**Xenopus tropicalis nme2 – Nucleoside diphosphate kinase**

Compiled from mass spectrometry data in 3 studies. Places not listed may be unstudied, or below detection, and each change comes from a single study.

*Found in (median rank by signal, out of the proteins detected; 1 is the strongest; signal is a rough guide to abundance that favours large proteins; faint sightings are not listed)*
  toe tip with claw	#62 of 2100 (1 study)
  back skin	#89 of 2100 (1 study)
  toe tip	#120 of 2300 (1 study)
  embryo	#120 of 1900 (1 study)

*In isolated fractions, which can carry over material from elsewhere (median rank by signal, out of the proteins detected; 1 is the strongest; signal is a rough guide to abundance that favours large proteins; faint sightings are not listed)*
  skin, stratum corneum	#220 of 1200 (1 study)

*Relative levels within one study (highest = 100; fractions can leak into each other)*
  toe tip with claw 100, back skin 73, toe tip 41